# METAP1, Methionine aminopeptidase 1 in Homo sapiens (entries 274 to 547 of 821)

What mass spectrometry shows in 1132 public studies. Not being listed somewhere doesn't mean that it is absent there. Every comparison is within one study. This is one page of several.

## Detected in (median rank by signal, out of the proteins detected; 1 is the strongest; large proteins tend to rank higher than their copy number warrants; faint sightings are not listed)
  1BR3-hTERT cells | #1800 of 7400 (1 study)
  tumor pericytes | #1500 of 5600 (1 study)
  HPNE cells | #1500 of 4900 (1 study)
  SK-OV-3 cells | #1300 of 3900 (5 studies, 680 to 2200)
  CD8+ CAR-T cells | #1700 of 6400 (1 study)
  SK-N-SH cells (Homo sapiens with West Nile virus) | #1200 of 3200 (1 study)
  SW1710 cells | #1100 of 2500 (1 study)
  Caco-2 cells | #1500 of 5200 (5 studies, 990 to 3500)
  DKFZ-BT66 cells | #1600 of 5700 (1 study)
  HEK293T cells (Homo sapiens with Severe acute respiratory syndrome coronavirus 2) | #1500 of 5200 (1 study)
  MCF-7 cells | #1400 of 4600 (30 studies, middle half 1200 to 2200)
  pericytes (Homo sapiens with Human immunodeficiency virus 1 with Severe acute respiratory syndrome coronavirus 2) | #1700 of 6500 (1 study)
  pericytes (Homo sapiens with Severe acute respiratory syndrome coronavirus 2) | #1700 of 6500 (1 study)
  dental pulp stem cells | #1400 of 4400 (1 study)
  PL45 cells | #1100 of 2500 (1 study)
  H460 cells | #1500 of 4800 (2 studies, 1000 to 1900)
  SUIT-2 cells | #1000 of 2300 (2 studies, 960 to 1100)
  alveolar type 2 epithelial cells | #1100 of 2600 (1 study)
  UPMM3 cells | #1200 of 3200 (1 study)
  endothelial colony forming cells | #2000 of 8300 (1 study)
  NCI-H2030 cells | #1600 of 5600 (2 studies, 980 to 2300)
  HEK293 cells | #1700 of 6000 (46 studies, middle half 1300 to 2200)
  SK-N-SH cells (Homo sapiens with Japanese encephalitis virus) | #1200 of 3200 (1 study)
  esophagus | #1000 of 2100 (5 studies, 590 to 1600)
  AsPC-1 cells | #1400 of 4000 (3 studies, 1300 to 1400)
  HPAF-II cells | #1100 of 2700 (3 studies, 900 to 1500)
  astrocytes (Homo sapiens with Human immunodeficiency virus 1 with Severe acute respiratory syndrome coronavirus 2) | #1600 of 5600 (1 study)
  RC-K8 cells | #1900 of 7800 (1 study)
  iPSC-derived midbrain progenitor cells | #1800 of 6700 (1 study)
  PC-3 cells | #1800 of 6400 (9 studies, middle half 1500 to 1900)
  intestinal epithelial cell monolayers | #1600 of 5500 (1 study)
  LN-229 cells | #1200 of 2900 (1 study)
  PC-3 and PC-3M cells | #1100 of 2600 (1 study)
  IMR-32 cells | #1200 of 3200 (1 study)
  colon cancer cells | #1700 of 6100 (1 study)
  peripheral blood leukemia cells | #1700 of 5600 (3 studies, 1500 to 2200)
  HFFF2 cells (Homo sapiens with Human betaherpesvirus 5) | #1800 of 6800 (1 study)
  cerebral organoids | #1700 of 5700 (8 studies, middle half 1400 to 2200)
  SK-MEL-28 cells | #2300 of 11000 (1 study)
  22Rv1 cells | #1600 of 5100 (9 studies, middle half 1500 to 2000)
  A673 cells | #1700 of 5900 (2 studies, 1600 to 1800)
  RPMI-8226 cells | #1500 of 4900 (3 studies, 1000 to 2000)
  QH cells | #1300 of 3500 (1 study)
  pancreatic tumor | #1900 of 7600 (3 studies, 1600 to 2600)
  skin tumor | #1800 of 6500 (1 study)
  colorectal tumor | #1600 of 5100 (4 studies, 1400 to 4300)
  SK-N-BE(2)-C cells | #1500 of 4700 (1 study)
  liver endothelial cells | #2100 of 8400 (1 study)
  blastocyst | #1700 of 5800 (1 study)
  cancer-associated fibroblasts | #1900 of 6700 (2 studies, 1400 to 2300)
  MelJuSo cells | #1600 of 5000 (2 studies, 1600 to 1700)
  microglia | #1900 of 7200 (1 study)
  A375 cells | #1800 of 6000 (13 studies, middle half 1600 to 1800)
  placenta barrier model | #1900 of 7000 (1 study)
  SK-MEL-239 cells | #1600 of 4700 (1 study)
  Hep3B2.1-7 cells | #1800 of 6600 (1 study)
  MEL202 R625G-DEG cells | #2000 of 7900 (1 study)
  PNT1A cells | #1700 of 5300 (1 study)
  Huh7 cells (Homo sapiens with Poliovirus) | #960 of 1800 (1 study)
  RPTEC/TERT1 cells | #1300 of 3300 (2 studies, 840 to 1800)
  iPS cells | #1400 of 3800 (4 studies, 1300 to 1800)
  TT cells | #2100 of 8100 (1 study)
  pancreatic ductal adenocarcinoma xenograft (Homo sapiens with Mus musculus) | #1200 of 2800 (1 study)
  blood serum | #830 of 1300 (1 study)
  CD4+ T cells | #2000 of 7700 (3 studies, 1200 to 2600)
  SK-N-SH cells | #1300 of 3300 (1 study)
  OCI cells | #1200 of 2900 (1 study)
  SW480 cells | #1900 of 6700 (8 studies, middle half 1600 to 2200)
  bone marrow mesenchymal progenitor cells | #1400 of 3500 (1 study)
  left ventricle myocardium | #1200 of 2700 (2 studies, 1200 to 1300)
  oral squamous cell carcinoma tissue | #960 of 1700 (1 study)
  stem cell-derived cardiomyocyte aggregates | #1500 of 4000 (1 study)
  peripheral blood AML blasts | #1700 of 5500 (1 study)
  HEK293A cells | #1600 of 4400 (1 study)
  blood platelets | #1300 of 3200 (3 studies, 1200 to 2800)
  bone marrow mesenchymal stem cells | #1800 of 5500 (2 studies, 1500 to 2000)
  SK-N-BE(2) cells (Homo sapiens with Human alphaherpesvirus 3) | #1800 of 5600 (1 study)
  HFF-1 cells | #1600 of 4700 (4 studies, 1400 to 2000)
  LUHMES cells | #1600 of 4700 (2 studies, 1400 to 1900)
  Huh7 cells (Homo sapiens with Dengue virus) | #1000 of 1800 (1 study)
  786-O cells | #1000 of 1900 (2 studies, 950 to 1100)
  JHOC-5 cells | #2000 of 6900 (2 studies, 1700 to 2200)
  HFFF-TERT fibroblasts (Homo sapiens with Human betaherpesvirus 5) | #2000 of 7000 (2 studies, 1500 to 2500)
  lymphoma cell lines | #2300 of 9100 (1 study)
  LX-2 cells | #2000 of 7300 (2 studies, 2000 to 2100)
  intestine | #1200 of 2600 (1 study)
  SNU-423 cells | #2000 of 6600 (1 study)
  LM2 cells | #2100 of 7400 (1 study)
  SQ20B cells | #1400 of 3200 (1 study)
  GSC456 glioblastoma stem cells | #2000 of 7000 (1 study)
  Huh7 cells (Homo sapiens with Zika virus) | #1000 of 1800 (1 study)
  blood outgrowth endothelial cells | #2200 of 8300 (1 study)
  induced regulatory T cells | #1400 of 3500 (1 study)
  SK-BR-3 cells | #1800 of 5600 (3 studies, 740 to 3400)
  AML cells | #1900 of 5800 (4 studies, 830 to 2900)
  NUGC cells | #1200 of 2200 (1 study)
  iPSC-derived endothelial cells | #2000 of 6700 (1 study)
  colon mucosa | #1500 of 3700 (4 studies, 1300 to 2300)
  RT-112 cells | #1200 of 2600 (2 studies, 1000 to 1400)
  HD-MB03 cells | #1600 of 4300 (2 studies, 980 to 2200)
  iPSC-derived neurons | #2000 of 6800 (6 studies, 1500 to 3300)
  cardiac endothelial cells | #2200 of 8400 (1 study)
  dermal fibroblasts | #1800 of 5700 (9 studies, middle half 1700 to 2800)
  EGI-1 cells | #1900 of 5800 (1 study)
  Ewing sarcoma xenograft tumors (Homo sapiens with Mus musculus) | #1800 of 5600 (1 study)
  VM-Cub-1 cells | #1200 of 2400 (1 study)
  podocytes | #1300 of 2900 (1 study)
  limbal epithelial stem cells | #1600 of 4100 (1 study)
  stratum corneum | #1500 of 3500 (1 study)
  jejunal mucosa | #2000 of 6400 (1 study)
  liver metastasis | #2100 of 7000 (1 study)
  H1299 cells | #2100 of 7300 (3 studies, 1700 to 2100)
  adipocytes | #1400 of 3000 (1 study)
  activated CD4+ T cells | #1500 of 3400 (1 study)
  PSN1 cells | #2400 of 8900 (1 study)
  colon goblet cells | #2100 of 6800 (1 study)
  telencephalic organoids | #1900 of 5900 (1 study)
  MCF10A cells | #1700 of 4500 (10 studies, middle half 1400 to 1900)
  diffuse intrinsic pontine glioma cells | #1300 of 2600 (1 study)
  T cells | #1600 of 3900 (6 studies, 1400 to 2100)
  C1R cells | #1200 of 2200 (1 study)
  HFF-1 cells (Homo sapiens with Monkeypox virus) | #1400 of 3000 (1 study)
  HepG2 cells | #2000 of 6000 (20 studies, middle half 1600 to 2500)
  naive pluripotent stem cells | #1700 of 4300 (1 study)
  HFF-1 cells (Homo sapiens with Human betaherpesvirus 5) | #1800 of 5100 (1 study)
  HUVEC | #2000 of 6500 (5 studies, 1200 to 2100)
  A549 cells (Homo sapiens with Severe acute respiratory syndrome coronavirus 2) | #1600 of 4100 (4 studies, 1200 to 1900)
  monocyte-derived mature dendritic cells (Homo sapiens with Human alphaherpesvirus 2) | #1600 of 3900 (1 study)
  K562 cells | #2000 of 6200 (20 studies, middle half 1400 to 2200)
  neural stem cells | #2300 of 8400 (2 studies, 2100 to 2600)
  SCC61 cells | #1500 of 3300 (1 study)
  myoblasts | #1500 of 3400 (1 study)
  sputum | #1100 of 1800 (1 study)
  pancreatic cancer cells | #2100 of 7000 (2 studies, 990 to 3300)
  143B cells | #1700 of 4500 (1 study)
  induced neurons | #2100 of 7000 (4 studies, 1500 to 4200)
  UPMM2 cells | #1400 of 3000 (1 study)
  synovial fibroblasts | #2000 of 6000 (1 study)
  T-REx-293 cells | #2200 of 7100 (2 studies, 1900 to 2400)
  NIH:OVCAR-3 cells | #1800 of 4900 (1 study)
  right ventricle myocardium | #1300 of 2600 (1 study)
  colon organoids | #1500 of 3300 (3 studies, 1100 to 1800)
  MEG-01 cells | #2200 of 7300 (2 studies, 1300 to 3100)
  RH36 cells | #1700 of 4300 (1 study)
  ERα-CALUX cells | #1800 of 4700 (1 study)
  SUM159PT cells | #1900 of 5600 (5 studies, 1500 to 3700)
  skeletal muscle | #1700 of 4400 (2 studies)
  HFE cells | #1100 of 1700 (1 study)
  HMy2.C1R cells | #2300 of 7700 (1 study)
  NLF cells | #1600 of 3600 (1 study)
  MIA PaCa-2 cells | #1900 of 5200 (11 studies, middle half 1400 to 2000)
  hepatic stellate cells | #2100 of 6400 (1 study)
  JSQ-3 cells | #1500 of 3300 (1 study)
  cultured breast cell line | #2200 of 6900 (1 study)
  MDA-MB-231 cells | #1800 of 4700 (29 studies, middle half 1400 to 2400)
  SW1463 cells | #2400 of 8600 (1 study)
  brainstem organoids | #1400 of 3000 (1 study)
  CD34+ bone marrow cells | #1700 of 4100 (1 study)
  MOLT-4 cells | #2000 of 5600 (2 studies, 1200 to 2700)
  MCF7-TR cells | #1500 of 3100 (1 study)
  MKN cells | #1300 of 2200 (1 study)
  bone marrow mesenchymal stromal cells | #1900 of 4800 (2 studies, 1800 to 1900)
  JJN-3 cells | #2500 of 8400 (1 study)
  OCI-Ly1 cells | #2400 of 7900 (1 study)
  Hs 766T cells | #1300 of 2400 (2 studies, 1200 to 1400)
  cholangiocytes | #2300 of 7500 (1 study)
  mammary epithelial and breast cancer cell lines | #1800 of 4300 (1 study)
  LN-18 cells | #1300 of 2300 (1 study)
  H1688 cells | #1300 of 2200 (1 study)
  NCI-H1568 cells | #2300 of 7200 (1 study)
  brain organoids (Homo sapiens with Oropouche virus) | #2000 of 5200 (1 study)
  glioma stem cells | #2500 of 8500 (2 studies, 1300 to 3700)
  kidney | #1800 of 4500 (1 study)
  aortic endothelial cells | #2100 of 6100 (2 studies, 2000 to 2300)
  KM12L4a cells | #2100 of 5600 (1 study)
  heart left ventricle | #2300 of 6800 (2 studies, 1900 to 2700)
  bone marrow stromal stem cells | #1700 of 3700 (1 study)
  MDA-MB-468 cells | #2100 of 5600 (5 studies, 1000 to 3700)
  iPSC-derived microglia | #2300 of 6700 (2 studies, 2200 to 2300)
  cardiac microtissue | #1600 of 3300 (1 study)
  pluripotent stem cell-derived neurons | #1800 of 4100 (1 study)
  A2780 cells | #2200 of 6100 (4 studies, 680 to 3300)
  lung microvascular endothelial cells | #1900 of 4600 (1 study)
  tumor | #2200 of 6200 (1 study)
  mural thrombus | #1200 of 1700 (1 study)
  BT-549 cells | #2100 of 5900 (4 studies, 1700 to 3400)
  cervical squamous cell carcinoma cells | #2200 of 6300 (1 study)
  SCC-25 cells | #1600 of 3300 (1 study)
  AGS cells | #2000 of 5300 (3 studies, 1500 to 2700)
  UMRC-2 cells | #1400 of 2400 (1 study)
  SF188 cells | #1500 of 2800 (1 study)
  granulosa cells | #1900 of 4600 (3 studies, 1600 to 2500)
  U251 cells | #2100 of 5400 (3 studies, 1500 to 2700)
  right atrium | #2000 of 5200 (2 studies, 1700 to 2300)
  monocytes | #1700 of 3400 (2 studies, 1600 to 1700)
  NBL-S cells | #1800 of 3900 (1 study)
  gingival fibroblasts (Homo sapiens with Human alphaherpesvirus 1) | #2000 of 5200 (1 study)
  HGEK-16 gingival keratinocytes (Homo sapiens with Aggregatibacter actinomycetemcomitans) | #1600 of 3300 (1 study)
  fibroblasts (Homo sapiens with Murine respirovirus) | #2400 of 7300 (1 study)
  Burkitt lymphoma tumor | #2000 of 4900 (1 study)
  A375R cells | #2100 of 5600 (1 study)
  iPSC-derived astrocytes (Homo sapiens with JC polyomavirus) | #2500 of 7600 (1 study)
  iPSC-derived retinal pigment epithelium | #2500 of 7600 (1 study)
  Huh7 cells (Homo sapiens with SARS coronavirus) | #2300 of 6500 (1 study)
  bone marrow plasma cells | #2000 of 4900 (2 studies, 1800 to 2200)
  lung adenocarcinoma cells | #2400 of 7100 (2 studies, 690 to 4100)
  DU145 cells | #2300 of 6200 (2 studies, 1900 to 2600)
  monocyte-derived mature dendritic cells (Homo sapiens with Human alphaherpesvirus 1) | #1800 of 3900 (1 study)
  OE19 cells | #1600 of 3200 (1 study)
  HaCaT cells (Homo sapiens with Human alphaherpesvirus 1) | #2200 of 5800 (1 study)
  myoblasts (Homo sapiens with Zika virus) | #1700 of 3300 (1 study)
  monocyte-derived dendritic cells | #1300 of 2100 (1 study)
  SaOS-2 cells | #2100 of 5400 (2 studies, 1400 to 2900)
  chronic lymphocytic leukemia cells | #1800 of 3600 (2 studies, 1500 to 2000)
  ovarian tumor | #2500 of 7300 (3 studies, 1100 to 3000)
  BeWo b30 cells | #1800 of 4000 (1 study)
  IMR-90 cells | #2500 of 7500 (1 study)
  neurons | #2200 of 5800 (1 study)
  A549 cells (Homo sapiens with Simian adenovirus Y25 with Severe acute respiratory syndrome coronavirus 2) | #2300 of 6400 (1 study)
  semen | #1200 of 1800 (1 study)
  foreskin fibroblasts | #2100 of 5100 (2 studies, 1300 to 2900)
  monocyte-derived mature dendritic cells | #1800 of 3900 (1 study)
  double-positive cells | #2200 of 5800 (1 study)
  AC16 cells | #2400 of 6500 (2 studies, 1700 to 3000)
  embryoid bodies | #2500 of 7200 (1 study)
  prostate | #2000 of 4700 (2 studies, 1300 to 2700)
  rectal cancer | #1900 of 4000 (1 study)
  blood | #1700 of 3400 (1 study)
  mature monocyte-derived dendritic cells | #1800 of 3800 (1 study)
  HMEC-1 cells | #1700 of 3300 (1 study)
  CuFi-5 cells | #1800 of 3700 (1 study)
  myotubes | #1500 of 2500 (3 studies, 1400 to 1800)
  induced hepatocytes | #2300 of 5900 (1 study)
  coronary artery endothelial cells | #1800 of 3900 (4 studies, 840 to 3100)
  BT-474 cells | #2300 of 5800 (4 studies, 1200 to 3700)
  HGEK-16 gingival keratinocytes (Homo sapiens with Aggregatibacter aphrophilus with Aggregatibacter actinomycetemcomitans) | #1700 of 3300 (1 study)
  kidney tubulointerstitium | #2400 of 6800 (1 study)
  ascending colon | #1400 of 2300 (1 study)
  tumor interstitial fluid | #1400 of 2200 (1 study)
  midbrain organoids | #2400 of 6300 (1 study)
  NUGC-4 cells | #1400 of 2300 (1 study)
  sperm | #2100 of 5000 (3 studies, 1300 to 2900)
  HCCLM3 cells | #2300 of 5800 (1 study)
  K029A cells | #2400 of 6600 (1 study)
  lymphoblastoid cells | #1800 of 3600 (2 studies, 1700 to 1900)
  bone marrow leukemic blasts | #1400 of 2200 (1 study)
  iPSC-derived astrocytes | #2500 of 6900 (3 studies, 2100 to 3100)
  AMO-1 cells | #1900 of 3900 (2 studies, 860 to 2900)
  T2 cells | #2100 of 4700 (1 study)
  Hs 578T cells | #2300 of 5600 (2 studies, 2200 to 2300)
  NCI-H23 cells | #2200 of 5400 (2 studies, 870 to 3600)
  umbilical vein endothelial cells | #2200 of 5400 (5 studies, 1300 to 3000)
  pancreatic cancer cell lines | #1800 of 3500 (1 study)
  ARPE-19 cells | #2500 of 6600 (2 studies, 1600 to 3300)
  conventional CD4+ T cells | #1700 of 3000 (1 study)
  iPSC-derived dopaminergic neurons | #2800 of 8800 (1 study)
  IGROV1 cells | #2200 of 5200 (1 study)
  regulatory T cells | #1700 of 3100 (1 study)
  VCaP cells | #2400 of 6300 (2 studies, 2000 to 2900)
  glomerulus | #1700 of 2900 (2 studies, 1200 to 2100)
  oral squamous cell carcinoma | #2100 of 4600 (1 study)
  cardiac fibroblasts | #1700 of 3200 (2 studies, 1600 to 1900)
  astrocytes | #2100 of 4800 (2 studies, 1700 to 2500)
  right atrial appendage | #1900 of 3900 (1 study)
  lung | #2400 of 5800 (5 studies, 1300 to 3500)
  NCI-H929 cells | #2900 of 8500 (1 study)
  ovarian carcinoma | #2100 of 4400 (1 study)
  MCF7 and T47D cells | #2700 of 7400 (1 study)
  left atrium | #2300 of 5300 (1 study)
  liver sinusoidal endothelial cells | #2600 of 6800 (1 study)
  iPSC-derived neural cells | #2800 of 8300 (1 study)
  fibroblasts (Homo sapiens with Human betaherpesvirus 5) | #2600 of 6900 (1 study)
  SEM cells | #2800 of 8100 (1 study)
  AML blasts | #2400 of 5800 (2 studies, 1900 to 2900)